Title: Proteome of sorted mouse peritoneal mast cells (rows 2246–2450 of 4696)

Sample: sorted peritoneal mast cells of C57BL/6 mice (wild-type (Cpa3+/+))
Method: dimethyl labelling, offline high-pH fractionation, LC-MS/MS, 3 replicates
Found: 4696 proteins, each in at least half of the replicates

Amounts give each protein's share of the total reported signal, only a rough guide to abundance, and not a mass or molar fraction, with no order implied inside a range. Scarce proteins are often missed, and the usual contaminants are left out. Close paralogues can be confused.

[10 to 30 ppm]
Uncharacterized protein C11orf98 homolog (1810009A15Rik); Lysophosphatidylserine lipase ABHD12 (Abhd12); ABI gene family member 3 (Abi3); Actin-binding LIM protein 1 (Ablim1); Isobutyryl-CoA dehydrogenase, mitochondrial (Acad8); Aminoacyl tRNA synthase complex-interacting multifunctional protein 2 (Aimp2); aldose reductase (Akr1b10); 1,5-anhydro-D-fructose reductase (Akr1e2); Cytosolic 10-formyltetrahydrofolate dehydrogenase (Aldh1l1); Aldehyde dehydrogenase family 3 member B1 (Aldh3b1); Acidic leucine-rich nuclear phosphoprotein 32 family member E (Anp32e); Methylthioribulose-1-phosphate dehydratase (Apip); ADP-ribosylation factor 6 (Arf6); Brefeldin A-inhibited guanine nucleotide-exchange protein 2 (Arfgef2); Arginine and glutamate-rich protein 1 (Arglu1); E3 ubiquitin-protein ligase ARIH1 (Arih1); Armadillo repeat-containing protein 1 (Armc1); Sodium/potassium-transporting ATPase subunit alpha-3 (Atp1a3); V-type proton ATPase subunit F (Atp6v1f); Lipid droplet-regulating VLDL assembly factor AUP1 (Aup1); BAG family molecular chaperone regulator 1 (Bag1); BAG family molecular chaperone regulator 5 (Bag5); UPF0696 protein C11orf68 homolog (Bles03); BolA-like protein 2 (Bola2); Bisphosphoglycerate mutase (Bpgm); BRO1 domain-containing protein BROX (Brox); Bone marrow stromal antigen 2 (Bst2); Carbonic anhydrase 2 (Ca2).
Caveolae-associated protein 1 (Cavin1); E3 ubiquitin-protein ligase CBL (Cbl); Coiled-coil domain-containing protein 90B, mitochondrial (Ccdc90b); T-cell surface antigen CD2 (Cd2); Parafibromin (Cdc73); CCAAT/enhancer-binding protein beta (Cebpb); CUGBP Elav-like family member 1 (Celf1); Centrosomal protein of 135 kDa (Cep135); Coiled-coil-helix-coiled-coil-helix domain-containing protein 2 (Chchd2); Cysteine and histidine-rich domain-containing protein 1 (Chordc1); Citramalyl-CoA lyase, mitochondrial (Clybl); CKLF-like MARVEL transmembrane domain-containing protein 6 (Cmtm6); CCR4-NOT transcription complex subunit 9 (Cnot9); Procollagen galactosyltransferase 1 (Colgalt1); COMM domain-containing protein 9 (Commd9); COP9 signalosome complex subunit 6 (Cops6); Quinone oxidoreductase-like protein 1 (Cryzl1); Macrophage colony-stimulating factor 1 receptor (Csf1r); Di-N-acetylchitobiase (Ctbs); Pro-cathepsin H (Ctsh); Cathepsin S (Ctss); Copper homeostasis protein cutC homolog (Cutc); Probable ATP-dependent RNA helicase DDX27 (Ddx27); ATP-dependent RNA helicase DDX39A (Ddx39a); Differentially expressed in FDCP 6 (Def6); Desmin (Des); DnaJ homolog subfamily C member 1 (Dnajc1); DnaJ homolog subfamily C member 11 (Dnajc11).
DnaJ homolog subfamily C member 2 (Dnajc2); DNA (cytosine-5)-methyltransferase 1 (Dnmt1); Dolichol-phosphate mannosyltransferase subunit 3 (Dpm3); Dipeptidyl peptidase 9 (Dpp9); 3-beta-hydroxysteroid-Delta(8),Delta(7)-isomerase (Ebp); Endothelin-1 receptor (Ednra); Eukaryotic translation initiation factor 1A, X-chromosomal (Eif1ax); Eukaryotic translation initiation factor 2A (Eif2a); ER membrane protein complex subunit 2 (Emc2); Endoplasmic reticulum membrane protein complex subunit 7 (Emc7); ER membrane protein complex subunit 8 (Emc8); Echinoderm microtubule-associated protein-like 3 (Eml3); Protein enabled homolog (Enah); Endoplasmic reticulum-Golgi intermediate compartment protein 1 (Ergic1); Endoplasmic reticulum lectin 1 (Erlec1); Endoplasmic reticulum metallopeptidase 1 (Ermp1); Exocyst complex component 2 (Exoc2); Exocyst complex component 5 (Exoc5); Exocyst complex component 7 (Exoc7); Exosome complex component 10 (Exosc10); IgG receptor FcRn large subunit p51 (Fcgrt); Tyrosine-protein kinase Fgr (Fgr); Glutamine amidotransferase-like class 1 domain-containing protein 1 (Gatd1); GRIP and coiled-coil domain-containing protein 1 (Gcc1); Glutamine synthetase (Glul); Mannose-1-phosphate guanylyltransferase regulatory subunit alpha (Gmppa); Gephyrin (Gphn); Glutathione S-transferase Mu 3 (Gstm3).
GTP-binding protein 1 (Gtpbp1); Class II histocompatibility antigen, M beta 1 chain (H2-DMb1); Very-long-chain (3R)-3-hydroxyacyl-CoA dehydratase 3 (Hacd3); Heterogeneous nuclear ribonucleoprotein H3 (Hnrnph3); Heterogeneous nuclear ribonucleoprotein L-like (Hnrnpll); Protein Hook homolog 1 (Hook1); Hematopoietic prostaglandin D synthase (Hpgds); Heat shock 70 kDa protein 12A (Hspa12a); Huntingtin (Htt); Immunoglobulin kappa constant (Igkc); Inosine-5'-monophosphate dehydrogenase 1 (Impdh1); Type II inositol 1,4,5-trisphosphate 5-phosphatase (Inpp5b); Importin-4 (Ipo4); Interleukin-1 receptor-associated kinase 4 (Irak4); Iron-sulfur cluster assembly enzyme ISCU (Iscu); Pre-mRNA-splicing factor ISY1 homolog (Isy1); Jupiter microtubule associated homolog 1 (Jpt1); Kalirin (Kalrn); Lysine-specific demethylase 3B (Kdm3b); Laminin subunit gamma-1 (Lamc1); LIM and senescent cell antigen-like-containing domain protein 1 (Lims1); Protein lin-7 homolog C (Lin7c); Lysophospholipid acyltransferase 5 (Lpcat3); Leucine-rich repeat-containing protein 25 (Lrrc25); U6 snRNA-associated Sm-like protein LSm3 (Lsm3); Mannosyl-oligosaccharide 1,2-alpha-mannosidase IA (Man1a1); Protein max (Max); Major facilitator superfamily domain-containing protein 10 (Mfsd10).
MORC family CW-type zinc finger protein 3 (Morc3); 55 kDa erythrocyte membrane protein (Mpp1); Large ribosomal subunit protein uL29m (Mrpl47); 5-formyltetrahydrofolate cyclo-ligase (Mthfs); Methionine synthase (Mtr); Myosin-2 (Myh2); Unconventional myosin-Id (Myo1d); NAD kinase (Nadk); Nicastrin (Ncstn); NADH dehydrogenase [ubiquinone] 1 alpha subcomplex subunit 12 (Ndufa12); E3 ubiquitin-protein ligase NEDD4-like (Nedd4l); Negative elongation factor B (Nelfb); NFU1 iron-sulfur cluster scaffold homolog, mitochondrial (Nfu1); NHL repeat-containing protein 2 (Nhlrc2); Nischarin (Nisch); Nucleolar and coiled-body phosphoprotein 1 (Nolc1); Nucleolar protein 16 (Nop16); Cytosolic purine 5'-nucleotidase (Nt5c2); Cytosolic 5'-nucleotidase 3A (Nt5c3a); Nuclear pore complex protein Nup133 (Nup133); Nuclear pore complex protein Nup160 (Nup160); Nuclear pore complex protein Nup50 (Nup50); Inactive ubiquitin thioesterase OTULINL (Otulinl); Protein kinase C and casein kinase substrate in neurons protein 1 (Pacsin1); RNA polymerase II-associated factor 1 homolog (Paf1); Protein PBDC1 (Pbdc1); Protein polybromo-1 (Pbrm1); PEST proteolytic signal-containing nuclear protein (Pcnp).
Pyruvate dehydrogenase protein X component, mitochondrial (Pdhx); Protein disulfide-isomerase A5 (Pdia5); ATP-dependent 6-phosphofructokinase, muscle type (Pfkm); Glycerol-3-phosphate phosphatase (Pgp); Phosphatidylinositol 4-kinase type 2-alpha (Pi4k2a); Phosphatidylinositol 3-kinase catalytic subunit type 3 (Pik3c3); Inactive phospholipase C-like protein 2 (Plcl2); Pyridoxine-5'-phosphate oxidase (Pnpo); 26S proteasome non-ATPase regulatory subunit 10 (Psmd10); Tyrosine-protein phosphatase non-receptor type 23 (Ptpn23); Receptor-type tyrosine-protein phosphatase eta (Ptprj); Ras-related protein Rab-4B (Rab4b); Ras association domain-containing protein 4 (Rassf4); RNA-binding protein 10 (Rbm10); CapZ-interacting protein (Rcsd1); Retinol dehydrogenase 14 (Rdh14); Proto-oncogene c-Rel (Rel); Replication factor C subunit 4 (Rfc4); Chaperone Ric-8A (Ric8a); 2-iminobutanoate/2-iminopropanoate deaminase (Rida); E3 ubiquitin-protein ligase BRE1B (Rnf40); Large ribosomal subunit protein eL43 (Rpl37a); Ribosomal L1 domain-containing protein 1 (Rsl1d1); Protein S100-A4 (S100a4); SAM and SH3 domain-containing protein 3 (Sash3); Splicing factor 3B subunit 6 (Sf3b6); Swi5-dependent recombination DNA repair protein 1 homolog (Sfr1); SH3 domain-binding protein 1 (Sh3bp1).
Synaptic vesicular amine transporter (Slc18a2); Sodium/nucleoside cotransporter 2 (Slc28a2); Antileukoproteinase (Slpi); Pre-mRNA-splicing factor SLU7 (Slu7); U5 small nuclear ribonucleoprotein 40 kDa protein (Snrnp40); U1 small nuclear ribonucleoprotein C (Snrpc); Beta-2-syntrophin (Sntb2); Sorting nexin-3 (Snx3); C-Jun-amino-terminal kinase-interacting protein 4 (Spag9); Serine palmitoyltransferase 1 (Sptlc1); Sequestosome-1 (Sqstm1); Serine/arginine-rich splicing factor 9 (Srsf9); Single-stranded DNA-binding protein, mitochondrial (Ssbp1); Serine/threonine-protein kinase 26 (Stk26); Pre-mRNA-splicing factor SYF2 (Syf2); Synaptojanin-2-binding protein (Synj2bp); Serine/threonine-protein kinase TBK1 (Tbk1); Very-long-chain enoyl-CoA reductase (Tecr); Protein-glutamine gamma-glutamyltransferase 2 (Tgm2); Protein THEMIS2 (Themis2); THO complex subunit 2 (Thoc2); Mitochondrial import inner membrane translocase subunit Tim13 (Timm13); Transmembrane emp24 domain-containing protein 3 (Tmed3); Thioredoxin-related transmembrane protein 4 (Tmx4); Trafficking protein particle complex subunit 4 (Trappc4); Telomerase RNA component interacting RNase (Trir); Transformation/transcription domain-associated protein (Trrap); Ubiquitin-like domain-containing CTD phosphatase 1 (Ublcp1).
Ubiquitin recognition factor in ER-associated degradation protein 1 (Ufd1); Vacuolar protein sorting-associated protein 33A (Vps33a); Vacuolar protein sorting-associated protein 8 homolog (Vps8); Z-DNA-binding protein 1 (Zbp1); Zinc finger CCCH domain-containing protein 18 (Zc3h18); Zinc finger protein 512 (Znf512); Zinc finger protein 526 (Znf526); Zinc finger protein 593 (Znf593); Zinc finger protein ZPR1 (Zpr1).